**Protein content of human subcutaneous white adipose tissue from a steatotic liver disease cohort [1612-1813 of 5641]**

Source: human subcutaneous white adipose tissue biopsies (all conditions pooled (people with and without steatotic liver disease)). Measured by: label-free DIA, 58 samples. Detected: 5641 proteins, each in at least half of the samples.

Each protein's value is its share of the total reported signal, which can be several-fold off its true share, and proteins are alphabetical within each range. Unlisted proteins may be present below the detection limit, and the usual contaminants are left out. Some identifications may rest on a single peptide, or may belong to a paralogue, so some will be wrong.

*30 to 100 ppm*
* ACACB – Acetyl-CoA carboxylase 2
* ACTR1B – Beta-centractin
* ADD3 – Gamma-adducin
* AEBP1 – Adipocyte enhancer-binding protein 1
* AIDA – Axin interactor, dorsalization-associated protein
* ALDH16A1 – Aldehyde dehydrogenase family 16 member A1
* AP2A1 – AP-2 complex subunit alpha-1
* ARL8B – ADP-ribosylation factor-like protein 8B
* ARPIN – Arpin
* C5 – Complement C5
* C6 – Complement component C6
* C8G – Complement component C8 gamma chain
* C9orf40 – Uncharacterized protein C9orf40
* CARS1 – Cysteine--tRNA ligase, cytoplasmic
* CD2AP – CD2-associated protein
* CDK2 – Cyclin-dependent kinase 2
* CHMP6 – Charged multivesicular body protein 6
* CPNE1 – Copine-1
* CPNE3 – Copine-3
* CRKL – Crk-like protein
* CTNNA1 – Catenin alpha-1
* DDX6 – Probable ATP-dependent RNA helicase DDX6
* DNAJC8 – DnaJ homolog subfamily C member 8
* EHHADH – Peroxisomal bifunctional enzyme
* EIF3F – Eukaryotic translation initiation factor 3 subunit F
* EIF4G1 – Eukaryotic translation initiation factor 4 gamma 1
* EMSY – BRCA2-interacting transcriptional repressor EMSY
* ERC1 – ELKS/Rab6-interacting/CAST family member 1
* ETHE1 – Persulfide dioxygenase ETHE1, mitochondrial
* FAHD2A – Oxaloacetate tautomerase FAHD2A, mitochondrial
* FAM162A – Protein FAM162A
* FBLN2 – Fibulin-2
* FLOT2 – Flotillin-2
* GCA – Grancalcin
* GIMAP4 – GTPase IMAP family member 4
* GOT1 – Aspartate aminotransferase, cytoplasmic
* HMGCL – Hydroxymethylglutaryl-CoA lyase, mitochondrial
* HTATIP2 – Protein HTATIP2
* HYI – Putative hydroxypyruvate isomerase
* HYOU1 – Hypoxia up-regulated protein 1
* IGHV3-15 – Immunoglobulin heavy variable 3-15
* IMPDH2 – Inosine-5'-monophosphate dehydrogenase 2
* KLKB1 – Plasma kallikrein
* LETM1 – Mitochondrial proton/calcium exchanger protein
* LNPK – Endoplasmic reticulum junction formation protein lunapark
* LZIC – Protein LZIC
* MIEN1 – Migration and invasion enhancer 1
* MSRB2 – Methionine-R-sulfoxide reductase B2, mitochondrial
* MSRB3 – Methionine-R-sulfoxide reductase B3
* MTAP – S-methyl-5'-thioadenosine phosphorylase
* MTURN – Maturin
* MYDGF – Myeloid-derived growth factor
* NARS1 – Asparagine--tRNA ligase, cytoplasmic
* NCK1 – SH2/SH3 adapter protein NCK1
* NDUFS4 – NADH dehydrogenase [ubiquinone] iron-sulfur protein 4, mitochondrial
* NDUFS8 – NADH dehydrogenase [ubiquinone] iron-sulfur protein 8, mitochondrial
* NDUFV1 – NADH dehydrogenase [ubiquinone] flavoprotein 1, mitochondrial
* NFU1 – NFU1 iron-sulfur cluster scaffold homolog, mitochondrial
* NNMT – Nicotinamide N-methyltransferase
* NOL3 – Nucleolar protein 3
* NUDT3 – Diphosphoinositol polyphosphate phosphohydrolase 1
* OLFML3 – Olfactomedin-like protein 3
* OPA1 – Dynamin-like GTPase OPA1, mitochondrial
* OSTF1 – Osteoclast-stimulating factor 1
* PCCB – Propionyl-CoA carboxylase beta chain, mitochondrial
* PCK2 – Phosphoenolpyruvate carboxykinase [GTP], mitochondrial
* PDCD10 – Programmed cell death protein 10
* PFDN1 – Prefoldin subunit 1
* PGM2 – Phosphopentomutase
* PICALM – Phosphatidylinositol-binding clathrin assembly protein
* PLD3 – 5'-3' exonuclease PLD3
* PPM1F – Protein phosphatase 1F
* PPP1CA – Serine/threonine-protein phosphatase PP1-alpha catalytic subunit
* PSMD1 – 26S proteasome non-ATPase regulatory subunit 1
* PSMD12 – 26S proteasome non-ATPase regulatory subunit 12
* PSMD6 – 26S proteasome non-ATPase regulatory subunit 6
* PYM1 – Partner of Y14 and mago
* RABL6 – Rab-like protein 6
* RAC2 – Ras-related C3 botulinum toxin substrate 2
* RAP2A – Ras-related protein Rap-2a
* RNASE3 – Eosinophil cationic protein
* ROCK2 – Rho-associated protein kinase 2
* RPS24 – Small ribosomal subunit protein eS24
* RRP12 – RRP12-like protein
* SCO1 – Protein SCO1 homolog, mitochondrial
* SF3B2 – Splicing factor 3B subunit 2
* STAT5A – Signal transducer and activator of transcription 5A
* STRAP – Serine-threonine kinase receptor-associated protein
* SUGT1 – Protein SGT1 homolog
* SUMO1 – Small ubiquitin-related modifier 1
* TACC1 – Transforming acidic coiled-coil-containing protein 1
* TMED9 – Transmembrane emp24 domain-containing protein 9
* TMEM109 – Voltage-gated monoatomic cation channel TMEM109
* TMX3 – Protein disulfide-isomerase TMX3
* TRIP10 – Cdc42-interacting protein 4
* TSC22D1 – TSC22 domain family protein 1
* U2AF1 – Splicing factor U2AF 35 kDa subunit
* YBX3 – Y-box-binding protein 3

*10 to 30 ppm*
* ACAA1 – 3-ketoacyl-CoA thiolase, peroxisomal
* ACADSB – Short/branched chain specific acyl-CoA dehydrogenase, mitochondrial
* ACBD3 – Golgi resident protein GCP60
* ACYP1 – Acylphosphatase-1
* ADPRS – ADP-ribosylhydrolase ARH3
* AGRN – Agrin
* AIF1 – Allograft inflammatory factor 1
* ALG5 – Dolichyl-phosphate beta-glucosyltransferase
* ANGPTL2 – Angiopoietin-related protein 2
* APOL1 – Apolipoprotein L1
* APPL1 – DCC-interacting protein 13-alpha
* ARHGEF6 – Rho guanine nucleotide exchange factor 6
* BZW1 – eIF5-mimic protein 2
* CAMK2D – Calcium/calmodulin-dependent protein kinase type II subunit delta
* CAPRIN1 – Caprin-1
* CCDC124 – Coiled-coil domain-containing protein 124
* CHCHD2 – Coiled-coil-helix-coiled-coil-helix domain-containing protein 2
* CLIC6 – Chloride intracellular channel protein 6
* COMMD10 – COMM domain-containing protein 10
* COPS2 – COP9 signalosome complex subunit 2
* COX7C – Cytochrome c oxidase subunit 7C, mitochondrial
* CST3 – Cystatin-C
* CTBP1 – C-terminal-binding protein 1
* CTNND1 – Catenin delta-1
* CTSS – Cathepsin S
* CYGB – Cytoglobin
* DAD1 – Dolichyl-diphosphooligosaccharide--protein glycosyltransferase subunit DAD1
* DCLK1 – Serine/threonine-protein kinase DCLK1
* DDX3X – ATP-dependent RNA helicase DDX3X
* DHRS11 – Dehydrogenase/reductase SDR family member 11
* EFNB1 – Ephrin-B1
* EPS15L1 – Epidermal growth factor receptor substrate 15-like 1
* FARSA – Phenylalanine--tRNA ligase alpha subunit
* FNTA – Protein farnesyltransferase/geranylgeranyltransferase type-1 subunit alpha
* FOLR2 – Folate receptor beta
* FSTL1 – Follistatin-related protein 1
* G3BP1 – Ras GTPase-activating protein-binding protein 1
* GART – Trifunctional purine biosynthetic protein adenosine-3
* GUK1 – Guanylate kinase
* HINT3 – Adenosine 5'-monophosphoramidase HINT3
* IGHV2-5 – Immunoglobulin heavy variable 2-5
* IGLV2-18 – Immunoglobulin lambda variable 2-18
* ILF2 – Interleukin enhancer-binding factor 2
* IPO5 – Importin-5
* ITSN2 – Intersectin-2
* KANK4 – KN motif and ankyrin repeat domain-containing protein 4
* KIF3B – Kinesin-like protein KIF3B
* LMOD1 – Leiomodin-1
* LSM8 – U6 snRNA-associated Sm-like protein LSm8
* MAVS – Mitochondrial antiviral-signaling protein
* MBNL1 – Muscleblind-like protein 1
* MECP2 – Methyl-CpG-binding protein 2
* MECR – Enoyl-[acyl-carrier-protein] reductase, mitochondrial
* MOGS – Mannosyl-oligosaccharide glucosidase
* MXRA7 – Matrix-remodeling-associated protein 7
* NAPA – Alpha-soluble NSF attachment protein
* NDUFA6 – NADH dehydrogenase [ubiquinone] 1 alpha subcomplex subunit 6
* NEXN – Nexilin
* NHERF1 – Na(+)/H(+) exchange regulatory cofactor NHE-RF1
* NPC2 – NPC intracellular cholesterol transporter 2
* NT5C – 5'(3')-deoxyribonucleotidase, cytosolic type
* PABPN1 – Polyadenylate-binding protein 2
* PIR – Pirin
* PLGRKT – Plasminogen receptor (KT)
* PLPP3 – Phospholipid phosphatase 3
* PLVAP – Plasmalemma vesicle-associated protein
* PNPO – Pyridoxine-5'-phosphate oxidase
* PODXL – Podocalyxin
* PPCS – Phosphopantothenate--cysteine ligase
* PPP1CC – Serine/threonine-protein phosphatase PP1-gamma catalytic subunit
* PPP1R1B – Protein phosphatase 1 regulatory subunit 1B
* PPP3CB – Serine/threonine-protein phosphatase 2B catalytic subunit beta isoform
* PTBP3 – Polypyrimidine tract-binding protein 3
* PURB – Transcriptional regulator protein Pur-beta
* PYCARD – Apoptosis-associated speck-like protein containing a CARD
* QKI – KH domain-containing RNA-binding protein QKI
* RBM14 – RNA-binding protein 14
* RNPEP – Aminopeptidase B
* RPN2 – Dolichyl-diphosphooligosaccharide--protein glycosyltransferase subunit 2
* RPS17 – Small ribosomal subunit protein eS17
* S100A1 – Protein S100-A1
* SACM1L – Phosphatidylinositol-3-phosphatase SAC1
* SAR1B – Small COPII coat GTPase SAR1B
* SEC14L4 – SEC14-like protein 4
* SEC61A1 – Protein transport protein Sec61 subunit alpha isoform 1
* SMAP2 – Stromal membrane-associated protein 2
* SNAP23 – Synaptosomal-associated protein 23
* SNX18 – Sorting nexin-18
* SQSTM1 – Sequestosome-1
* STXBP3 – Syntaxin-binding protein 3
* SULT1A3/SULT1A4 – Sulfotransferase 1A3
* SUOX – Sulfite oxidase, mitochondrial
* THRAP3 – Thyroid hormone receptor-associated protein 3
* TIA1 – Cytotoxic granule associated RNA binding protein TIA1
* TJP2 – Tight junction protein 2
* TK2 – Thymidine kinase 2, mitochondrial
* TPPP3 – Tubulin polymerization-promoting protein family member 3
* TUBA1A – Tubulin alpha-1A chain
* UBA2 – SUMO-activating enzyme subunit 2
* VBP1 – Prefoldin subunit 3
* VMA21 – Vacuolar ATPase assembly integral membrane protein VMA21
* VTA1 – Vacuolar protein sorting-associated protein VTA1 homolog
* WASF2 – Actin-binding protein WASF2
* WASHC3 – WASH complex subunit 3